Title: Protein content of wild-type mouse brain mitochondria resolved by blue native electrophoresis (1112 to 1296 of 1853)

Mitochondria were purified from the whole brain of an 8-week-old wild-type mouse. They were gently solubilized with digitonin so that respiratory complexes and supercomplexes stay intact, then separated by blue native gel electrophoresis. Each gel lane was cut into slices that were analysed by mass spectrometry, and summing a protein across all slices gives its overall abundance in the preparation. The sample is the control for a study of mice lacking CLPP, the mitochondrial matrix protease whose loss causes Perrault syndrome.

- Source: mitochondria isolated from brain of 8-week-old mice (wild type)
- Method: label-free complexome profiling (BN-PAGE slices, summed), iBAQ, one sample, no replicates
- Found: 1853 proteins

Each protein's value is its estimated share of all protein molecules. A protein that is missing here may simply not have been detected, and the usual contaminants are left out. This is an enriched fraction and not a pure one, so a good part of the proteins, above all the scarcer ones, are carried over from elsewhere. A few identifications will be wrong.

{"gene": "Basp1", "amount (ppm)": 6.9, "known_location": "cell membrane and cell projection"}
{"gene": "Lgmn", "amount (ppm)": 6.9, "known_location": "lysosome"}
{"gene": "Capzb", "amount (ppm)": 6.9, "known_location": "cytoplasm and cytoskeleton"}
{"gene": "Hdhd5", "amount (ppm)": 6.9, "known_location": ""}
{"gene": "Dpysl4", "amount (ppm)": 6.9, "known_location": "cytoplasm"}
{"gene": "Cntn1", "amount (ppm)": 6.9, "known_location": "cell membrane"}
{"gene": "Slc44a2", "amount (ppm)": 6.9, "known_location": "cell membrane and mitochondrion"}
{"gene": "Mthfd1", "amount (ppm)": 6.8, "known_location": "cytoplasm"}
{"gene": "Slc14a1", "amount (ppm)": 6.8, "known_location": "cell membrane and basolateral cell membrane"}
{"gene": "Glrx3", "amount (ppm)": 6.8, "known_location": "cytoplasm and cytosol"}
{"gene": "Mrpl21", "amount (ppm)": 6.7, "known_location": "mitochondrion"}
{"gene": "Gnas", "amount (ppm)": 6.7, "known_location": "cell membrane"}
{"gene": "Slc27a4", "amount (ppm)": 6.7, "known_location": "endoplasmic reticulum"}
{"gene": "Blmh", "amount (ppm)": 6.6, "known_location": "cytoplasm and cytoplasmic granule"}
{"gene": "Sco2", "amount (ppm)": 6.6, "known_location": "mitochondrion"}
{"gene": "Pigu", "amount (ppm)": 6.6, "known_location": "endoplasmic reticulum"}
{"gene": "Pfdn2", "amount (ppm)": 6.6, "known_location": "nucleus and cytoplasm"}
{"gene": "Cct8", "amount (ppm)": 6.6, "known_location": "cytoplasm and cytoskeleton"}
{"gene": "Dusp3", "amount (ppm)": 6.6, "known_location": "nucleus and cytoplasm"}
{"gene": "Idi1", "amount (ppm)": 6.6, "known_location": "peroxisome"}
{"gene": "Mrpl11", "amount (ppm)": 6.5, "known_location": "mitochondrion"}
{"gene": "Pcsk1n", "amount (ppm)": 6.5, "known_location": "secreted and Golgi"}
{"gene": "Coa6", "amount (ppm)": 6.5, "known_location": "mitochondrion"}
{"gene": "Kpnb1", "amount (ppm)": 6.5, "known_location": "cytoplasm and nucleus"}
{"gene": "Bri3bp", "amount (ppm)": 6.5, "known_location": "mitochondrion"}
{"gene": "Slc12a2", "amount (ppm)": 6.4, "known_location": "basolateral cell membrane"}
{"gene": "Plgrkt", "amount (ppm)": 6.4, "known_location": "cell membrane"}
{"gene": "Cltb", "amount (ppm)": 6.4, "known_location": "cytoplasmic vesicle membrane and membrane"}
{"gene": "Rpl13", "amount (ppm)": 6.3, "known_location": "cytoplasm"}
{"gene": "Hnrnpk", "amount (ppm)": 6.3, "known_location": "cytoplasm and nucleus"}
{"gene": "Cops3", "amount (ppm)": 6.3, "known_location": "cytoplasm and nucleus"}
{"gene": "Grhpr", "amount (ppm)": 6.3, "known_location": ""}
{"gene": "Pgm1", "amount (ppm)": 6.3, "known_location": "cytoplasm"}
{"gene": "Abcd3", "amount (ppm)": 6.3, "known_location": "peroxisome"}
{"gene": "Tcp1", "amount (ppm)": 6.2, "known_location": "cytoplasm and cytosol"}
{"gene": "Atp2a3", "amount (ppm)": 6.2, "known_location": "endoplasmic reticulum and sarcoplasmic reticulum membrane"}
{"gene": "Ech1", "amount (ppm)": 6.2, "known_location": "mitochondrion and peroxisome"}
{"gene": "Nutf2", "amount (ppm)": 6.2, "known_location": "cytoplasm and cytosol"}
{"gene": "Psmb4", "amount (ppm)": 6.1, "known_location": "cytoplasm and nucleus"}
{"gene": "Ubqln2", "amount (ppm)": 6.1, "known_location": "cytoplasm and nucleus"}
{"gene": "Cyfip2", "amount (ppm)": 6.1, "known_location": "cytoplasm and nucleus"}
{"gene": "Psat1", "amount (ppm)": 6.1, "known_location": ""}
{"gene": "Csl", "amount (ppm)": 6, "known_location": ""}
{"gene": "Tf", "amount (ppm)": 6, "known_location": "secreted"}
{"gene": "Cops6", "amount (ppm)": 6, "known_location": "cytoplasm and nucleus"}
{"gene": "Sqor", "amount (ppm)": 6, "known_location": "mitochondrion"}
{"gene": "Rpl31", "amount (ppm)": 5.9, "known_location": "cytoplasm"}
{"gene": "Smap1", "amount (ppm)": 5.9, "known_location": "cell membrane"}
{"gene": "Phpt1", "amount (ppm)": 5.9, "known_location": "cytoplasm"}
{"gene": "Slc6a5", "amount (ppm)": 5.8, "known_location": "cell membrane"}
{"gene": "Skp1", "amount (ppm)": 5.8, "known_location": ""}
{"gene": "Rmdn1", "amount (ppm)": 5.8, "known_location": "cytoplasm and cytoskeleton"}
{"gene": "Phf24", "amount (ppm)": 5.8, "known_location": ""}
{"gene": "Cct7", "amount (ppm)": 5.8, "known_location": "cytoplasm"}
{"gene": "Ckmt2", "amount (ppm)": 5.8, "known_location": "mitochondrion"}
{"gene": "Sars1", "amount (ppm)": 5.7, "known_location": "cytoplasm and nucleus"}
{"gene": "Arf4", "amount (ppm)": 5.7, "known_location": "Golgi and membrane"}
{"gene": "Q8VE95", "amount (ppm)": 5.7, "known_location": ""}
{"gene": "Rab39b", "amount (ppm)": 5.7, "known_location": "cell membrane and cytoplasmic vesicle membrane"}
{"gene": "Cul5", "amount (ppm)": 5.7, "known_location": "nucleus"}
{"gene": "Rps19", "amount (ppm)": 5.7, "known_location": "cytoplasm and nucleus"}
{"gene": "Ero1a", "amount (ppm)": 5.6, "known_location": "endoplasmic reticulum and Golgi"}
{"gene": "Kcnc1", "amount (ppm)": 5.6, "known_location": "cell membrane and cell projection"}
{"gene": "Vps26a", "amount (ppm)": 5.6, "known_location": "cytoplasm and endosome membrane"}
{"gene": "Gria4", "amount (ppm)": 5.6, "known_location": "cell membrane and postsynaptic cell membrane"}
{"gene": "Rpl24", "amount (ppm)": 5.6, "known_location": "cytoplasm"}
{"gene": "Gde1", "amount (ppm)": 5.5, "known_location": "cell membrane and cytoplasmic vesicle membrane"}
{"gene": "Rpl9", "amount (ppm)": 5.5, "known_location": "cytoplasm"}
{"gene": "Araf", "amount (ppm)": 5.5, "known_location": ""}
{"gene": "Cttn", "amount (ppm)": 5.5, "known_location": "cytoplasm and cytoskeleton"}
{"gene": "Esd", "amount (ppm)": 5.5, "known_location": "cytoplasm and cytoplasmic vesicle"}
{"gene": "Coa7", "amount (ppm)": 5.5, "known_location": "mitochondrion"}
{"gene": "Tmem126a", "amount (ppm)": 5.4, "known_location": "mitochondrion"}
{"gene": "Rps18", "amount (ppm)": 5.4, "known_location": "cytoplasm"}
{"gene": "Vmp1", "amount (ppm)": 5.4, "known_location": "endoplasmic reticulum and cell membrane"}
{"gene": "Tollip", "amount (ppm)": 5.4, "known_location": "cytoplasm and endosome"}
{"gene": "Nherf1", "amount (ppm)": 5.4, "known_location": "cytoplasm and apical cell membrane"}
{"gene": "Nlgn3", "amount (ppm)": 5.4, "known_location": "cell membrane and synapse"}
{"gene": "Prkcsh", "amount (ppm)": 5.3, "known_location": "endoplasmic reticulum"}
{"gene": "Rpl38", "amount (ppm)": 5.3, "known_location": "cytoplasm"}
{"gene": "Gaa", "amount (ppm)": 5.3, "known_location": "lysosome"}
{"gene": "Apeh", "amount (ppm)": 5.3, "known_location": "cytoplasm"}
{"gene": "Lancl2", "amount (ppm)": 5.3, "known_location": "nucleus and cytoplasm"}
{"gene": "Mrpl15", "amount (ppm)": 5.2, "known_location": "mitochondrion"}
{"gene": "Rpl11", "amount (ppm)": 5.2, "known_location": "nucleus and nucleolus"}
{"gene": "Cryab", "amount (ppm)": 5.2, "known_location": "cytoplasm and cytosol"}
{"gene": "Pgm2l1", "amount (ppm)": 5.1, "known_location": "cytoplasm and cytosol"}
{"gene": "Mrpl23", "amount (ppm)": 5.1, "known_location": "mitochondrion"}
{"gene": "Mrpl22", "amount (ppm)": 5.1, "known_location": "mitochondrion"}
{"gene": "Coq6", "amount (ppm)": 5.1, "known_location": "mitochondrion and Golgi"}
{"gene": "Timm8b", "amount (ppm)": 5, "known_location": "mitochondrion"}
{"gene": "Mrpl49", "amount (ppm)": 5, "known_location": "mitochondrion"}
{"gene": "Pgls", "amount (ppm)": 5, "known_location": "cytoplasm"}
{"gene": "Slc9a6", "amount (ppm)": 5, "known_location": "endosome membrane and recycling endosome membrane"}
{"gene": "Rogdi", "amount (ppm)": 5, "known_location": "nucleus and presynapse"}
{"gene": "Acyp1", "amount (ppm)": 5, "known_location": ""}
{"gene": "Vapa", "amount (ppm)": 5, "known_location": "endoplasmic reticulum and cell membrane"}
{"gene": "Mrpl37", "amount (ppm)": 5, "known_location": "mitochondrion"}
{"gene": "Gjc3", "amount (ppm)": 5, "known_location": "cell membrane and cell junction"}
{"gene": "Ift81", "amount (ppm)": 4.9, "known_location": "cell projection and cilium"}
{"gene": "Kcna2/Kcna1/Kcna3", "amount (ppm)": 4.9, "known_location": "cell membrane and membrane"}
{"gene": "Slc2a13", "amount (ppm)": 4.9, "known_location": "cell membrane"}
{"gene": "Rap2a/Rap2c", "amount (ppm)": 4.9, "known_location": "midbody and cell projection"}
{"gene": "Sptan1", "amount (ppm)": 4.8, "known_location": "cytoplasm and cytoskeleton"}
{"gene": "Cul3", "amount (ppm)": 4.8, "known_location": "nucleus and Golgi"}
{"gene": "Lgi1", "amount (ppm)": 4.8, "known_location": "secreted and synapse"}
{"gene": "Hcn2", "amount (ppm)": 4.8, "known_location": "cell membrane"}
{"gene": "Cyrib", "amount (ppm)": 4.8, "known_location": "membrane and mitochondrion"}
{"gene": "Grm2", "amount (ppm)": 4.8, "known_location": "cell membrane and synapse"}
{"gene": "Hax1", "amount (ppm)": 4.7, "known_location": "mitochondrion and endoplasmic reticulum"}
{"gene": "Hsd17b12", "amount (ppm)": 4.7, "known_location": "endoplasmic reticulum"}
{"gene": "Psma1", "amount (ppm)": 4.7, "known_location": "cytoplasm and nucleus"}
{"gene": "Acp6", "amount (ppm)": 4.6, "known_location": "mitochondrion"}
{"gene": "Blvra", "amount (ppm)": 4.6, "known_location": "cytoplasm and cytosol"}
{"gene": "Stip1", "amount (ppm)": 4.6, "known_location": "cytoplasm and nucleus"}
{"gene": "Cops4", "amount (ppm)": 4.6, "known_location": "cytoplasm and nucleus"}
{"gene": "Praf2", "amount (ppm)": 4.6, "known_location": "endosome membrane"}
{"gene": "Pcbd2", "amount (ppm)": 4.6, "known_location": ""}
{"gene": "Trnt1", "amount (ppm)": 4.5, "known_location": "mitochondrion and cytoplasm"}
{"gene": "Antkmt", "amount (ppm)": 4.5, "known_location": "mitochondrion"}
{"gene": "Afg1l", "amount (ppm)": 4.5, "known_location": "mitochondrion"}
{"gene": "Syncrip", "amount (ppm)": 4.5, "known_location": "nucleus and nucleoplasm"}
{"gene": "Tmem143", "amount (ppm)": 4.5, "known_location": "membrane"}
{"gene": "Ptpn9", "amount (ppm)": 4.5, "known_location": "cytoplasm"}
{"gene": "Tbc1d17", "amount (ppm)": 4.5, "known_location": "cytoplasmic vesicle and autophagosome"}
{"gene": "Purb", "amount (ppm)": 4.4, "known_location": "nucleus"}
{"gene": "Nubpl", "amount (ppm)": 4.4, "known_location": "mitochondrion"}
{"gene": "Mrps17", "amount (ppm)": 4.4, "known_location": "mitochondrion"}
{"gene": "Slc7a8", "amount (ppm)": 4.4, "known_location": "cell membrane and basolateral cell membrane"}
{"gene": "Vipas39", "amount (ppm)": 4.4, "known_location": "cytoplasm and cytoplasmic vesicle"}
{"gene": "Hmox2", "amount (ppm)": 4.4, "known_location": "microsome membrane and endoplasmic reticulum"}
{"gene": "Hsd17b4", "amount (ppm)": 4.4, "known_location": "peroxisome"}
{"gene": "Cops7a", "amount (ppm)": 4.4, "known_location": "cytoplasm and nucleus"}
{"gene": "Dars2", "amount (ppm)": 4.3, "known_location": "mitochondrion"}
{"gene": "Camk2a", "amount (ppm)": 4.3, "known_location": "cytoplasm and synapse"}
{"gene": "Psmb7", "amount (ppm)": 4.3, "known_location": "cytoplasm and nucleus"}
{"gene": "Calm3/Calm2/Calm1/…", "amount (ppm)": 4.3, "known_location": "cytoplasm and cytoskeleton"}
{"gene": "Vim", "amount (ppm)": 4.3, "known_location": "cytoplasm and cytoskeleton"}
{"gene": "Tmx3", "amount (ppm)": 4.3, "known_location": "endoplasmic reticulum"}
{"gene": "Mrps30", "amount (ppm)": 4.3, "known_location": "mitochondrion"}
{"gene": "Ehd1", "amount (ppm)": 4.2, "known_location": "recycling endosome membrane and early endosome membrane"}
{"gene": "Strap", "amount (ppm)": 4.2, "known_location": "cytoplasm and nucleus"}
{"gene": "Mrpl1", "amount (ppm)": 4.2, "known_location": "mitochondrion"}
{"gene": "Actr10", "amount (ppm)": 4.2, "known_location": "cytoplasm and cytoskeleton"}
{"gene": "Oxr1", "amount (ppm)": 4.2, "known_location": "mitochondrion and nucleus"}
{"gene": "Adprs", "amount (ppm)": 4.2, "known_location": "nucleus and cytoplasm"}
{"gene": "Nomo1", "amount (ppm)": 4.1, "known_location": "endoplasmic reticulum"}
{"gene": "Ppa1", "amount (ppm)": 4.1, "known_location": "cytoplasm"}
{"gene": "Map2", "amount (ppm)": 4.1, "known_location": "cytoplasm and cytoskeleton"}
{"gene": "Dynlrb1", "amount (ppm)": 4.1, "known_location": "cytoplasm and cytoskeleton"}
{"gene": "Eef1b", "amount (ppm)": 4, "known_location": ""}
{"gene": "Mrps28", "amount (ppm)": 4, "known_location": "mitochondrion"}
{"gene": "Cyp46a1", "amount (ppm)": 4, "known_location": "endoplasmic reticulum and microsome membrane"}
{"gene": "Ctnnb1", "amount (ppm)": 4, "known_location": "cytoplasm and nucleus"}
{"gene": "Rusf1", "amount (ppm)": 4, "known_location": ""}
{"gene": "Gabrd", "amount (ppm)": 3.9, "known_location": "cell membrane"}
{"gene": "Gfap", "amount (ppm)": 3.9, "known_location": "cytoplasm"}
{"gene": "Slc25a33", "amount (ppm)": 3.9, "known_location": "mitochondrion"}
{"gene": "Rab6a", "amount (ppm)": 3.9, "known_location": "Golgi and cytoplasmic vesicle"}
{"gene": "Dmxl2", "amount (ppm)": 3.9, "known_location": "cytoplasmic vesicle and secretory vesicle"}
{"gene": "Cspg5", "amount (ppm)": 3.8, "known_location": "cell membrane and synaptic cell membrane"}
{"gene": "Miga1", "amount (ppm)": 3.8, "known_location": "mitochondrion"}
{"gene": "Pfkp", "amount (ppm)": 3.8, "known_location": "cytoplasm"}
{"gene": "Lrp1", "amount (ppm)": 3.8, "known_location": "cell membrane and membrane"}
{"gene": "Isyna1", "amount (ppm)": 3.8, "known_location": "cytoplasm"}
{"gene": "Hebp1", "amount (ppm)": 3.8, "known_location": "cytoplasm"}
{"gene": "Rab12", "amount (ppm)": 3.8, "known_location": "recycling endosome membrane and lysosome"}
{"gene": "Kyat3", "amount (ppm)": 3.8, "known_location": ""}
{"gene": "Rnpep", "amount (ppm)": 3.8, "known_location": "secreted"}
{"gene": "Gpr158", "amount (ppm)": 3.8, "known_location": "cell membrane and postsynaptic cell membrane"}
{"gene": "Txndc17", "amount (ppm)": 3.8, "known_location": "cytoplasm"}
{"gene": "Vps13a", "amount (ppm)": 3.8, "known_location": "mitochondrion and endoplasmic reticulum"}
{"gene": "Bin1", "amount (ppm)": 3.7, "known_location": "nucleus and cytoplasm"}
{"gene": "Gars1", "amount (ppm)": 3.7, "known_location": "cytoplasm and mitochondrion"}
{"gene": "Acp1", "amount (ppm)": 3.7, "known_location": "cytoplasm"}
{"gene": "Actr1b", "amount (ppm)": 3.7, "known_location": "cytoplasm and cytoskeleton"}
{"gene": "Dnajc6", "amount (ppm)": 3.7, "known_location": "cytoplasmic vesicle and clathrin-coated vesicle"}
{"gene": "Tmed2", "amount (ppm)": 3.7, "known_location": "cytoplasmic vesicle membrane and cytoplasmic vesicle"}
{"gene": "Mrpl14", "amount (ppm)": 3.7, "known_location": "mitochondrion"}
{"gene": "Gnl1", "amount (ppm)": 3.6, "known_location": ""}
{"gene": "Ube2m", "amount (ppm)": 3.6, "known_location": ""}
{"gene": "Guk1", "amount (ppm)": 3.6, "known_location": "photoreceptor inner segment and cytoplasm"}
{"gene": "Hmgcs1", "amount (ppm)": 3.6, "known_location": "cytoplasm"}
{"gene": "Miga2", "amount (ppm)": 3.6, "known_location": "mitochondrion"}
{"gene": "Slc30a3", "amount (ppm)": 3.5, "known_location": "cytoplasmic vesicle and secretory vesicle"}